== PA14_47060 – Putative short chain dehydrogenase, Pseudomonas aeruginosa ==

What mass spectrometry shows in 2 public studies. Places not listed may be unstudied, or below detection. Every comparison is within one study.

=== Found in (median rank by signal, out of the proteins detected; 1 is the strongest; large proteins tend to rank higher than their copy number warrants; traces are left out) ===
pellicle biofilm	no. 1300 of 1800 (1 study)
cultured cells	no. 3000 of 4400 (1 study)

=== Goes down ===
nutrient-replete growth vs 48 h nitrogen starvation — Pseudomonas aeruginosa UCBPP-PA14 cells in MOPS minimal medium — 2.8× (n=4)